## Proteome of formalin-fixed paraffin-embedded human Burkitt lymphoma tumour tissue (rows 1–485 of 4851)

Archived formalin-fixed, paraffin-embedded tumour biopsies from adult and paediatric patients with Burkitt lymphoma, an aggressive B-cell lymphoma driven by MYC translocation, were profiled by label-free mass spectrometry. The cases include both Epstein-Barr virus-positive and virus-negative tumours, with viral status determined by EBER in situ hybridization. This page pools all cases to describe the overall tissue content.

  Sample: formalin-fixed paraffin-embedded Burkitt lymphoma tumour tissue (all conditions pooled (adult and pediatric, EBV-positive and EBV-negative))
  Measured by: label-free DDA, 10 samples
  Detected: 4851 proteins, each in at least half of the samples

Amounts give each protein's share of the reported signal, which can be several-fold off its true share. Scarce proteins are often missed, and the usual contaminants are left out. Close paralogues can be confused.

| symbol | abundance (ppm) |
| --- | --- |
| H2AC20 | 36000 |
| ACTA2 | 24000 |
| H4C1 | 22000 |
| HBB | 21000 |
| VIM | 18000 |
| ALB | 18000 |
| HBA1 | 17000 |
| H3C1 | 13000 |
| ACTB | 11000 |
| H1-3 | 11000 |
| HSP90AB1 | 9900 |
| COL6A3 | 9400 |
| TUBB | 8800 |
| COL1A2 | 8500 |
| H2BC18 | 6700 |
| PKM | 6500 |
| HNRNPA2B1 | 6400 |
| NCL | 6100 |
| MYH9 | 5900 |
| TUBA1A | 5800 |
| LCP1 | 5300 |
| HSPA8 | 5300 |
| PPIA | 4900 |
| COL1A1 | 4800 |
| GAPDH | 4700 |
| EEF1A1 | 4700 |
| H1-5 | 4500 |
| LDHA | 4400 |
| CORO1A | 4000 |
| HNRNPK | 4000 |
| EEF2 | 3900 |
| EZR | 3900 |
| PRKDC | 3900 |
| HNRNPU | 3800 |
| FLNA | 3700 |
| NPM1 | 3600 |
| ENO1 | 3500 |
| ATP5F1A | 3400 |
| HSPD1 | 3300 |
| RPS27A | 3200 |
| COL6A2 | 3100 |
| PRDX1 | 3000 |
| LMNA | 2900 |
| RPS3A | 2800 |
| HNRNPM | 2800 |
| PLEC | 2800 |
| ATP5F1B | 2800 |
| FGB | 2600 |
| PFN1 | 2600 |
| DDX17 | 2500 |
| DES | 2500 |
| ANXA2 | 2500 |
| YWHAE | 2500 |
| HNRNPA1 | 2400 |
| MYH11 | 2300 |
| TOP1 | 2300 |
| FGA | 2200 |
| SLC25A6 | 2200 |
| YWHAH | 2100 |
| TLN1 | 2100 |
| TAGLN2 | 2100 |
| FN1 | 2100 |
| FGG | 2100 |
| HNRNPC | 2000 |
| DHX9 | 2000 |
| FBN1 | 2000 |
| COL6A1 | 2000 |
| RPL4 | 2000 |
| PSAP | 1900 |
| RPS3 | 1900 |
| SFPQ | 1900 |
| LMNB1 | 1900 |
| TPI1 | 1900 |
| RPS4X | 1800 |
| DYNC1H1 | 1800 |
| HSP90B1 | 1800 |
| DDX39B | 1800 |
| SMC3 | 1800 |
| ALDOA | 1800 |
| DEFA1 | 1800 |
| ACTN4 | 1700 |
| HSP90AA1 | 1700 |
| HSPA5 | 1700 |
| PARP1 | 1700 |
| PGK1 | 1700 |
| CCT8 | 1700 |
| MSN | 1700 |
| IQGAP1 | 1600 |
| LDHB | 1600 |
| ILF3 | 1600 |
| CLTC | 1600 |
| CCT3 | 1600 |
| PCBP1 | 1600 |
| IGHG3 | 1600 |
| KHSRP | 1600 |
| ANXA5 | 1500 |
| CCT6A | 1500 |
| EIF4A1 | 1500 |
| GDI2 | 1500 |
| AHNAK | 1500 |
| RPL6 | 1400 |
| VCP | 1400 |
| RPSA | 1400 |
| TAGLN | 1400 |
| TNC | 1400 |
| MYL6 | 1400 |
| RACK1 | 1400 |
| SPTAN1 | 1400 |
| LRPPRC | 1400 |
| PDIA3 | 1300 |
| HSPG2 | 1300 |
| HSPE1 | 1300 |
| RPL27A | 1300 |
| RPS18 | 1300 |
| MDH2 | 1300 |
| H3-7 | 1300 |
| HNRNPA3 | 1300 |
| TMSB4X | 1300 |
| DDX5 | 1300 |
| DDX21 | 1300 |
| NME1 | 1200 |
| RPL13 | 1200 |
| RPL18 | 1200 |
| HNRNPR | 1200 |
| MIF | 1200 |
| FLNB | 1200 |
| EEF1G | 1200 |
| XRCC6 | 1200 |
| RPS9 | 1200 |
| RAN | 1200 |
| FASN | 1200 |
| RPS19 | 1200 |
| ANXA6 | 1200 |
| PRDX6 | 1200 |
| HNRNPH1 | 1200 |
| MKI67 | 1200 |
| CFL1 | 1200 |
| PA2G4 | 1100 |
| SRSF1 | 1100 |
| TF | 1100 |
| SF3B1 | 1100 |
| RPL7A | 1100 |
| PTPN6 | 1100 |
| DPYSL2 | 1100 |
| TCP1 | 1100 |
| RPS14 | 1100 |
| APOA1 | 1100 |
| RPL7 | 1100 |
| TSNAX | 1100 |
| SND1 | 1100 |
| PRPF8 | 1100 |
| RPL8 | 1100 |
| SNRNP200 | 1100 |
| CAD | 1100 |
| YWHAZ | 1100 |
| C3 | 1100 |
| MCM4 | 1100 |
| RAC2 | 1100 |
| ACLY | 1000 |
| SERPINC1 | 1000 |
| LAP3 | 1000 |
| P4HB | 1000 |
| FUBP1 | 1000 |
| RPS25 | 1000 |
| PABPC1 | 1000 |
| PPIB | 1000 |
| ACTR3 | 1000 |
| POSTN | 1000 |
| HNRNPDL | 1000 |
| NONO | 990 |
| CANX | 990 |
| MATR3 | 990 |
| CCT5 | 970 |
| CTSD | 950 |
| TKT | 950 |
| NUP205 | 950 |
| MOGS | 940 |
| GPI | 930 |
| CCT2 | 930 |
| MCM6 | 920 |
| TYMP | 920 |
| XRCC5 | 890 |
| DHX15 | 880 |
| AHCY | 880 |
| RPS2 | 880 |
| H2AZ2 | 880 |
| CYFIP2 | 870 |
| FABP5 | 870 |
| NUMA1 | 870 |
| RPL3 | 870 |
| MCM5 | 870 |
| CTSB | 860 |
| KIFC1 | 860 |
| LMNB2 | 860 |
| EIF5A | 860 |
| SPTBN1 | 850 |
| MTHFD1 | 850 |
| KPNB1 | 840 |
| RPS16 | 840 |
| DARS1 | 830 |
| RPS15A | 820 |
| PSME1 | 810 |
| EBNA1BP2 | 810 |
| MCM3 | 810 |
| PPIL3 | 800 |
| TPM3 | 800 |
| HSPB1 | 800 |
| TOP2A | 790 |
| SHMT2 | 790 |
| RPL23 | 790 |
| HSPA9 | 790 |
| COPA | 790 |
| CCT7 | 780 |
| H2AC21 | 780 |
| TMPO | 780 |
| STIP1 | 780 |
| PHB2 | 780 |
| TTC1 | 780 |
| ARHGDIB | 770 |
| NIPBL | 770 |
| PTPRC | 770 |
| PSMA3 | 770 |
| RPS6 | 760 |
| WDR1 | 760 |
| NNT | 760 |
| RPL12 | 760 |
| FBXL17 | 750 |
| CCT4 | 750 |
| CSE1L | 750 |
| SWAP70 | 750 |
| GCN1 | 740 |
| SRSF2 | 740 |
| RPL10A | 730 |
| RPLP2 | 730 |
| TRIM28 | 730 |
| RBBP4 | 730 |
| IDH2 | 730 |
| VCL | 730 |
| RPL14 | 720 |
| CAND1 | 720 |
| USP14 | 710 |
| RPL36 | 710 |
| IFI16 | 710 |
| TGFBI | 710 |
| PRDX2 | 700 |
| RPL15 | 700 |
| EEF1D | 690 |
| SRSF3 | 690 |
| RPS13 | 690 |
| RPL23A | 690 |
| COL3A1 | 690 |
| SRSF6 | 690 |
| VDAC1 | 680 |
| H1-2 | 680 |
| RBMX | 680 |
| PCBP2 | 680 |
| NASP | 680 |
| RPS20 | 680 |
| HMGB1 | 670 |
| CALR | 670 |
| TPR | 670 |
| RPL24 | 670 |
| HSPH1 | 670 |
| STMN1 | 660 |
| PRCC | 660 |
| DDB1 | 660 |
| MCM2 | 660 |
| RPS11 | 660 |
| CWC15 | 650 |
| HADHA | 650 |
| GANAB | 650 |
| GOT2 | 640 |
| QTRT1 | 640 |
| EIF3A | 640 |
| SNRPD2 | 640 |
| RPS12 | 640 |
| ARPC2 | 640 |
| RPL35 | 630 |
| GART | 630 |
| EFTUD2 | 630 |
| HNRNPD | 630 |
| HNRNPL | 630 |
| SBDS | 630 |
| SF3B2 | 630 |
| MCM7 | 620 |
| PHB1 | 620 |
| CAT | 620 |
| RPL10 | 620 |
| SET | 620 |
| UBA1 | 620 |
| H1-4 | 620 |
| RPL19 | 620 |
| ACE | 620 |
| IGHA1 | 610 |
| SERPINA1 | 610 |
| ANXA11 | 610 |
| NCAPH2 | 610 |
| UTP18 | 610 |
| HP | 600 |
| RPS21 | 600 |
| HLA-DRA | 600 |
| MYL9 | 600 |
| EIF4G1 | 600 |
| EMILIN1 | 600 |
| IGHG1 | 600 |
| PCNA | 590 |
| CACYBP | 590 |
| RANBP2 | 590 |
| MT-CO2 | 590 |
| CKAP5 | 590 |
| MAPRE1 | 590 |
| RAD23B | 580 |
| HS2ST1 | 580 |
| PRPF6 | 570 |
| RPLP0 | 570 |
| SAMHD1 | 570 |
| PDIA6 | 570 |
| PLCG2 | 570 |
| RAB10 | 560 |
| PDCD11 | 560 |
| TXNDC5 | 560 |
| TUFM | 560 |
| NCAPH | 560 |
| ATP2A2 | 560 |
| FBL | 550 |
| RPS7 | 550 |
| SF3B3 | 550 |
| PGD | 550 |
| RBM14 | 550 |
| ADAR | 550 |
| SMARCA5 | 540 |
| RUVBL2 | 540 |
| HBD | 540 |
| DEK | 540 |
| FUS | 540 |
| EHD1 | 540 |
| IARS1 | 540 |
| RPL31 | 540 |
| ANXA1 | 530 |
| SRSF7 | 530 |
| MYBBP1A | 530 |
| SYNCRIP | 530 |
| GTF2I | 530 |
| FGR | 530 |
| PRUNE1 | 530 |
| ACTN1 | 520 |
| PDIA4 | 520 |
| PDCD6IP | 520 |
| PHGDH | 520 |
| SNRPD3 | 520 |
| CEP170 | 520 |
| RPS10 | 520 |
| ATIC | 520 |
| SMC1A | 510 |
| H2BC21 | 510 |
| MACROH2A1 | 510 |
| EIF3C | 510 |
| HMGA1 | 510 |
| EIF2S2 | 510 |
| SNRPB | 510 |
| PPP2R1A | 500 |
| RCC2 | 500 |
| EIF4A3 | 500 |
| SAFB2 | 500 |
| LRPAP1 | 490 |
| RPL35A | 490 |
| PPP1CA | 490 |
| ARPC4 | 490 |
| SRRM2 | 490 |
| SNRPA1 | 490 |
| CTNNA1 | 490 |
| CAPG | 490 |
| STAG2 | 480 |
| IPO5 | 480 |
| HSPA1A | 480 |
| PTBP1 | 480 |
| IMPDH2 | 480 |
| IMMT | 480 |
| HNRNPUL1 | 480 |
| HYOU1 | 480 |
| SYNM | 480 |
| SNRPG | 470 |
| TALDO1 | 470 |
| ELAVL1 | 470 |
| LUM | 470 |
| ADH5 | 470 |
| EPRS1 | 470 |
| STAT1 | 470 |
| PRDX3 | 470 |
| PAICS | 470 |
| CA1 | 470 |
| PRKCSH | 460 |
| RHOA | 460 |
| HCFC1 | 460 |
| HNRNPF | 460 |
| VARS1 | 460 |
| S100A6 | 460 |
| RPL22 | 460 |
| CDK1 | 460 |
| CALM1 | 460 |
| RPL17 | 460 |
| NSF | 450 |
| GMPS | 450 |
| EIF3B | 450 |
| NUP210 | 450 |
| RUVBL1 | 450 |
| NOP56 | 450 |
| HLA-A | 450 |
| CS | 440 |
| RPL5 | 440 |
| ILF2 | 440 |
| CAPZB | 440 |
| PACS1 | 440 |
| PSMD6 | 440 |
| PSAT1 | 440 |
| BZW2 | 440 |
| EIF2S1 | 440 |
| LASP1 | 430 |
| SMC4 | 430 |
| A2M | 430 |
| DNMT1 | 430 |
| FERMT3 | 430 |
| RPS8 | 430 |
| CAP1 | 430 |
| TCOF1 | 430 |
| RNH1 | 430 |
| PGAM1 | 420 |
| XPO1 | 420 |
| ANP32A | 420 |
| NAA15 | 420 |
| DSTN | 420 |
| HNRNPH3 | 420 |
| AGL | 410 |
| PEBP1 | 410 |
| HLA-C | 410 |
| SSB | 410 |
| PFKP | 410 |
| TEX10 | 410 |
| GRK2 | 410 |
| LGALS1 | 410 |
| POTEI | 410 |
| UTP20 | 410 |
| EIF3E | 410 |
| GNA13 | 410 |
| CLIC1 | 400 |
| CHD4 | 400 |
| IGHM | 400 |
| UQCRC1 | 400 |
| ANP32B | 400 |
| RPN1 | 400 |
| COL14A1 | 400 |
| RBM26 | 400 |
| CHCHD3 | 400 |
| YWHAQ | 390 |
| BGN | 390 |
| CPNE1 | 390 |
| ATP6V1A | 390 |
| DARS2 | 390 |
| GSN | 380 |
| PARK7 | 380 |
| LARS1 | 380 |
| SERPINH1 | 380 |
| RPL32 | 380 |
| ALDH18A1 | 380 |
| GNB1 | 380 |
| NUP93 | 380 |
| ALDH2 | 380 |
| FARSB | 380 |
| MVP | 380 |
| CNN1 | 380 |
| FLNC | 380 |
| TUBB4B | 380 |
| CBX3 | 380 |
| DDX6 | 370 |
| DDX3X | 370 |
| ATP1A1 | 370 |
| LBR | 370 |
| UQCRC2 | 370 |
| ETFB | 370 |
| UBE2N | 370 |
| NAT10 | 370 |
| IPO9 | 370 |
| IQGAP2 | 370 |
| MYOF | 370 |
| SYNE2 | 370 |

Histones, cytoskeletal proteins and glycolytic enzymes such as pyruvate kinase, GAPDH and lactate dehydrogenase A rank high, together with leukocyte proteins such as plastin-2 and coronin-1A. Smooth muscle actin, hemoglobin, albumin, fibrinogen and collagens are also prominent, some outranking the leukocyte proteins, reflecting blood vessels and connective stroma within whole biopsies rather than the lymphoma cells themselves. Values are each protein's share of the total measured intensity, not absolute amounts. Formalin fixation and paraffin embedding can bias which proteins are extracted and identified.